## COPS2 COP9 signalosome complex subunit 2 in Homo sapiens [P61201] (entries 1 to 228 of 913)

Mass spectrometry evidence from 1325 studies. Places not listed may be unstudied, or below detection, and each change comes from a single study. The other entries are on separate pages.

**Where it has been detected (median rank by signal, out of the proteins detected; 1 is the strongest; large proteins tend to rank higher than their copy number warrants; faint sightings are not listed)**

- 293T cells (Homo sapiens with Severe acute respiratory syndrome coronavirus 2); #510 of 7600 (1 study)
- 143B cells; #430 of 4500 (1 study)
- 2-cell embryo; #520 of 6100 (1 study)
- oocytes; #300 of 1900 (1 study)
- OV81.2 cells; #570 of 7200 (1 study)
- HFFF-TERT fibroblasts (Homo sapiens with human cytomegalovirus); #540 of 5800 (1 study)
- MRC-5 cells (Homo sapiens with Simian adenovirus Y25 with Severe acute respiratory syndrome coronavirus 2); #600 of 5900 (1 study)
- blood; #360 of 2200 (2 studies, 250 to 480)
- cervical squamous cell carcinoma cells; #620 of 6300 (1 study)
- germinal vesicle oocytes; #620 of 6000 (1 study)
- 1321N1 cells; #900 of 11000 (1 study)
- cortical organoids; #610 of 4900 (4 studies, 580 to 1000)
- mammary xenograft tumor (Homo sapiens with Mus musculus); #790 of 8100 (1 study)
- fibroblasts (Homo sapiens with Human betaherpesvirus 5); #730 of 6900 (1 study)
- SNU-423 cells; #730 of 6600 (1 study)
- MRC-5 cells; #620 of 4700 (2 studies, 580 to 670)
- LS180 cells; #950 of 11000 (1 study)
- Flp-In 293 cells; #800 of 7700 (1 study)
- stem cell-derived cerebral organoids; #690 of 5600 (1 study)
- placenta barrier model; #780 of 7000 (1 study)
- iPSC-derived dopaminergic neurons; #870 of 8800 (1 study)
- urothelial cells; #830 of 7500 (1 study)
- Ewing sarcoma xenograft tumors (Homo sapiens with Mus musculus); #710 of 5600 (1 study)
- TIG-3 cells; #780 of 6700 (1 study)
- LGG275 astrocytoma cells; #700 of 5300 (1 study)
- WM239A cells; #830 of 7200 (1 study)
- RC-K8 cells; #870 of 7800 (1 study)
- PNT1A cells; #720 of 5300 (1 study)
- urothelial cells (Homo sapiens with BK polyomavirus); #860 of 7500 (1 study)
- 293T cells; #730 of 5400 (2 studies, 510 to 950)
- lung microvascular endothelial cells; #680 of 4600 (1 study)
- NB1 cells; #930 of 8300 (2 studies, 610 to 1200)
- osteosarcoma cells; #860 of 7100 (1 study)
- iPSC-derived neuronal cells; #890 of 7600 (1 study)
- fibroblasts (Homo sapiens with Murine respirovirus); #880 of 7300 (1 study)
- iPSC-derived myoblasts; #780 of 5700 (1 study)
- OKF6/TERT1 cells; #660 of 4100 (1 study)
- kidney tubular epithelial cells; #990 of 9200 (1 study)
- lentoid bodies; #970 of 8700 (1 study)
- iPSC-derived astrocytes (Homo sapiens with JC polyomavirus); #910 of 7600 (1 study)
- HLE-B3 cells; #710 of 4600 (1 study)
- HFFF2 cells; #860 of 6700 (1 study)
- urothelial tumoroids; #650 of 3800 (1 study)
- Hep3B2.1-7 cells; #860 of 6600 (1 study)
- MDA-MB-231-LM2 cells; #800 of 5600 (1 study)
- imBMEP-A cells; #630 of 3500 (1 study)
- LS1034 cells; #960 of 7900 (1 study)
- iPSC-derived cardioids; #730 of 4600 (1 study)
- EGI-1 cells; #820 of 5800 (1 study)
- OECM-1 cells; #890 of 6700 (1 study)
- HFFF2 cells (Homo sapiens with Human betaherpesvirus 5); #910 of 6800 (1 study)
- U1 cells (Homo sapiens with Human immunodeficiency virus 1); #880 of 6400 (1 study)
- TT cells; #990 of 8100 (1 study)
- T-ALL cells; #950 of 7500 (1 study)
- TEX cells; #910 of 6800 (1 study)
- HAP1 cells; #930 of 7000 (12 studies, middle half 810 to 1300)
- fibroblasts (Homo sapiens with human cytomegalovirus); #910 of 6600 (1 study)
- osteoblasts; #940 of 7100 (1 study)
- SET-2 cells; #870 of 5900 (1 study)
- embryoid bodies; #960 of 7200 (1 study)
- renal proximal tubular epithelial cells (Homo sapiens with BK polyomavirus); #980 of 7500 (1 study)
- MEG-01 cells; #970 of 7300 (2 studies, 610 to 1300)
- pluripotent stem cell-derived neurons; #730 of 4100 (1 study)
- hTERT RPE-1 cells; #970 of 7100 (3 studies, 910 to 1200)
- GAMG cells; #960 of 7000 (2 studies, 770 to 1200)
- reticulocytes; #400 of 1200 (1 study)
- SaOS-2 cells; #970 of 7000 (1 study)
- H1792 cells; #630 of 2900 (1 study)
- cancer-associated fibroblasts; #960 of 6700 (2 studies, 460 to 1400)
- renal proximal tubular epithelial cells; #1000 of 7500 (1 study)
- bone marrow mesenchymal stem cells; #870 of 5500 (2 studies, 850 to 900)
- SKM-1 cells; #910 of 6000 (1 study)
- low-grade serous ovarian carcinoma cell lines; #870 of 5500 (1 study)
- LNCaP AI cells; #970 of 6700 (1 study)
- colorectal cancer organoids; #930 of 6200 (3 studies, 790 to 1400)
- JeKo-1 cells; #880 of 5500 (1 study)
- MEL202 R625G-DEG cells; #1100 of 7900 (1 study)
- Ramos cells; #790 of 4500 (5 studies, 400 to 1300)
- medulloblastoma tumor; #1100 of 8300 (1 study)
- mobilized peripheral blood CD34+ cells; #1100 of 8300 (1 study)
- iPSC-derived retinal pigment epithelium; #1000 of 7600 (1 study)
- Expi293F cells; #690 of 3400 (1 study)
- BT-20 cells; #930 of 6000 (2 studies, 770 to 1100)
- glioma stem cells; #1000 of 7000 (3 studies, 990 to 1100)
- EOL-1 cells; #920 of 5900 (1 study)
- SNU-C5 cells (Homo sapiens with Escherichia coli); #1100 of 9100 (1 study)
- hematopoietic stem cells; #710 of 3500 (1 study)
- midbrain organoids; #800 of 4400 (2 studies, 720 to 880)
- red blood cells; #310 of 650 (6 studies, 180 to 370)
- synovial fibroblasts; #940 of 6000 (1 study)
- KM12L4a cells; #920 of 5600 (1 study)
- SK-MEL-147 cells; #1100 of 8000 (1 study)
- BT-474 cells; #940 of 5800 (4 studies, 780 to 1700)
- UT-7 cells; #940 of 5900 (1 study)
- synovial membrane; #1000 of 7000 (1 study)
- bone marrow reticulocytes; #520 of 1700 (1 study)
- HFF-1 cells (Homo sapiens with Human betaherpesvirus 5); #880 of 5100 (1 study)
- HEL92.1.7 cells; #950 of 5800 (1 study)
- cultured cancer cells; #1100 of 8300 (1 study)
- MDA-MB-415 cells; #800 of 4000 (1 study)
- N/TERT keratinocytes; #860 of 4700 (1 study)
- OCI-Ly1 cells; #1100 of 7900 (1 study)
- Ewing sarcoma cells; #1100 of 7300 (1 study)
- A549 cells (Homo sapiens with Influenza A virus); #1100 of 7100 (4 studies, 940 to 1400)
- frontal cortex; #760 of 3500 (6 studies, 620 to 1600)
- NALM-6 cells; #1200 of 8100 (1 study)
- premotor cortex; #780 of 3700 (1 study)
- HPNE cells; #900 of 4900 (1 study)
- SUM159PT cells; #960 of 5600 (5 studies, 710 to 1600)
- lens; #380 of 880 (2 studies, 300 to 470)
- B-ALL cells; #550 of 1800 (1 study)
- NB4 cells; #900 of 4900 (2 studies, 710 to 1100)
- SNU-C5 cells; #1200 of 8000 (1 study)
- tumor pericytes; #970 of 5600 (1 study)
- SW620 cells; #1000 of 6500 (5 studies, 840 to 1500)
- glioblastoma stem cells; #760 of 3400 (1 study)
- induced neurons; #990 of 5900 (5 studies, 750 to 1200)
- SIG-M5 cells; #990 of 5800 (1 study)
- MKL-1 cells (Homo sapiens with Merkel cell polyomavirus); #810 of 3900 (1 study)
- A549-ACE2 cells (Homo sapiens with Severe acute respiratory syndrome coronavirus 2); #980 of 5700 (3 studies, 830 to 1800)
- MM6 cells; #1000 of 5900 (1 study)
- LM2 cells; #1100 of 7400 (1 study)
- Huh7 cells (Homo sapiens with SARS coronavirus); #1000 of 6500 (1 study)
- BJ-5ta cells; #1000 of 6400 (1 study)
- HCC1937 cells; #830 of 4100 (1 study)
- pericytes; #1100 of 6500 (1 study)
- SD-1 cells; #990 of 5700 (1 study)
- U251 cells; #960 of 5400 (3 studies, 870 to 1700)
- KM12C cells; #1100 of 6800 (1 study)
- A549 cells (Homo sapiens with Simian adenovirus Y25 with Severe acute respiratory syndrome coronavirus 2); #1100 of 6400 (1 study)
- RKO cells; #950 of 5200 (9 studies, middle half 850 to 1100)
- NCI-H1650 cells; #760 of 3300 (1 study)
- WaGa cells (Homo sapiens with Merkel cell polyomavirus); #850 of 4200 (1 study)
- neural stem cells; #1200 of 8400 (2 studies, 980 to 1400)
- glioblastoma tumor; #750 of 3100 (1 study)
- leukemic stem/progenitor cells; #1200 of 7800 (1 study)
- VCaP cells; #1100 of 6300 (2 studies, 840 to 1300)
- U-87 MG cells; #960 of 5200 (4 studies, 830 to 1000)
- Jurkat cells; #1000 of 5900 (18 studies, middle half 850 to 1200)
- cerebral cortex; #990 of 5500 (5 studies, 400 to 1600)
- LNCaP cells; #950 of 5000 (8 studies, middle half 890 to 1100)
- LUHMES cells; #920 of 4700 (2 studies, 490 to 1400)
- naive T cells; #990 of 5400 (1 study)
- KGN cells; #860 of 4100 (3 studies, 790 to 1600)
- soleus muscle; #920 of 4700 (2 studies, 860 to 980)
- epithelial cells; #720 of 2900 (1 study)
- giant cell tumor of bone cells; #1100 of 7000 (1 study)
- stem cell-derived cardiomyocyte aggregates; #850 of 4000 (1 study)
- HFFF-TERT fibroblasts; #1100 of 6900 (2 studies, 500 to 1800)
- medulloblastoma; #1200 of 7700 (2 studies, 1100 to 1300)
- DAOY cells; #1100 of 5900 (2 studies, 880 to 1200)
- neuroblastoma cells; #840 of 3800 (1 study)
- H4 cells; #980 of 5100 (1 study)
- PL-21 cells; #1000 of 5700 (1 study)
- pericytes (Homo sapiens with Human immunodeficiency virus 1 with Severe acute respiratory syndrome coronavirus 2); #1100 of 6500 (1 study)
- cholangiocytes; #1200 of 7500 (1 study)
- HBEC3-KT cells; #940 of 4600 (1 study)
- dorsolateral prefrontal cortex; #740 of 2800 (1 study)
- SK-N-BE(2) cells; #1100 of 6600 (2 studies, 990 to 1300)
- KM12SM cells; #1100 of 6700 (1 study)
- right atrium; #1000 of 5200 (2 studies, 840 to 1200)
- HFFF-TERT fibroblasts (Homo sapiens with Vaccinia virus); #1200 of 6900 (2 studies, 500 to 1800)
- A-498 cells; #1000 of 5300 (2 studies, 810 to 1200)
- MCF10A cells; #1000 of 5600 (9 studies, middle half 970 to 1600)
- endothelial cells; #920 of 4300 (1 study)
- HEK293 Flp-In cells; #1300 of 8400 (1 study)
- Merkel cell carcinoma xenograft tumor (Homo sapiens with Mus musculus); #1500 of 11000 (1 study)
- MV4-11 cells; #1100 of 6300 (6 studies, 680 to 1500)
- CD4+CCR6+ T cells; #990 of 5000 (1 study)
- T-REx-293 cells; #1200 of 7100 (2 studies, 760 to 1600)
- iPSC-derived neural cells; #1300 of 8300 (1 study)
- A673 cells; #1100 of 5900 (2 studies, 890 to 1300)
- iPSC-derived podocytes; #820 of 3400 (1 study)
- A1847 cells; #940 of 4400 (1 study)
- brain endothelial cells; #1300 of 8500 (1 study)
- hippocampus; #910 of 4100 (4 studies, 510 to 1200)
- esophagus; #1100 of 5800 (3 studies, 1100 to 2400)
- CA1 region of hippocampus; #1000 of 5300 (1 study)
- kidney endothelial cells; #1300 of 8500 (1 study)
- THP-1 macrophages (Homo sapiens with Vaccinia virus); #1200 of 7200 (1 study)
- cancer cell lines; #1200 of 6900 (2 studies, 670 to 1700)
- HEK293T cells; #1000 of 5400 (44 studies, middle half 810 to 1400)
- A549-ACE2 cells; #1100 of 5700 (3 studies, 890 to 1600)
- myoblasts (Homo sapiens with Zika virus); #820 of 3300 (1 study)
- glioblastoma cells; #1100 of 6400 (5 studies, 710 to 2200)
- 1BR3-hTERT cells; #1200 of 7400 (1 study)
- BLM cells; #1300 of 7700 (1 study)
- enteroids; #1100 of 6300 (1 study)
- telencephalic organoids; #1100 of 5900 (1 study)
- Huh7 cells (Homo sapiens with MERS coronavirus); #1200 of 6900 (1 study)
- H4 neuroglioma cells; #850 of 3500 (1 study)
- dermal lymphatic endothelial cells; #980 of 4600 (1 study)
- iPSC-derived cardiac cells; #1200 of 6800 (1 study)
- SK-N-SH cells (Homo sapiens with Japanese encephalitis virus); #820 of 3200 (1 study)
- SeAx cells; #860 of 3500 (1 study)
- T47D cells; #950 of 4300 (8 studies, middle half 730 to 1100)
- left atrium; #1100 of 5300 (1 study)
- prostate cancer organoids; #1200 of 7100 (1 study)
- CD34+ hematopoietic stem/progenitor cells; #1200 of 7000 (1 study)
- IMR-90 cells; #1300 of 7500 (1 study)
- HMy2.C1R cells; #1300 of 7700 (1 study)
- induced pluripotent stem cells; #1200 of 7000 (20 studies, middle half 1000 to 1500)
- paraganglioma; #870 of 3500 (1 study)
- pericytes (Homo sapiens with Severe acute respiratory syndrome coronavirus 2); #1200 of 6500 (1 study)
- brain; #1000 of 4900 (4 studies, 830 to 2500)
- cardiac endothelial cells; #1400 of 8400 (1 study)
- bladder cancer cell lines; #1000 of 4900 (1 study)
- Mono-Mac-6 cells; #1100 of 6000 (1 study)
- BT-549 cells; #1100 of 5900 (4 studies, 890 to 1300)
- A2780 cells; #1300 of 7300 (3 studies, 1200 to 2000)
- SK-N-BE(2) cells (Homo sapiens with Human alphaherpesvirus 3); #1100 of 5600 (1 study)
- lung endothelial cells; #1400 of 8500 (1 study)
- ML-2 cells; #1100 of 5800 (1 study)
- SK-N-BE(2)-C cells; #1000 of 4700 (1 study)
- HFFF-TERT fibroblasts (Homo sapiens with Human betaherpesvirus 5); #1200 of 7000 (2 studies, 700 to 1800)
- OMM2.5 cells; #860 of 3400 (1 study)
- OCI-AML3 cells; #980 of 4300 (3 studies, 820 to 1300)
- embryonic stem cells; #1300 of 7200 (5 studies, 620 to 1600)
- blastocyst; #1100 of 5800 (1 study)
- urothelial tumor cells; #920 of 3700 (1 study)
- SK-N-SH cells; #860 of 3300 (1 study)
- astrocytes (Homo sapiens with Severe acute respiratory syndrome coronavirus 2); #1100 of 5600 (1 study)
- teratoma; #880 of 3400 (1 study)
- SK-N-SH cells (Homo sapiens with West Nile virus); #850 of 3200 (1 study)
- SKOV3-IP1 cells; #1200 of 6300 (1 study)
- A549 cells (Homo sapiens with Influenza B virus); #1100 of 5300 (1 study)
- RPE1 cells; #930 of 3800 (4 studies, 450 to 1200)
- skin-derived mast cells; #960 of 4100 (1 study)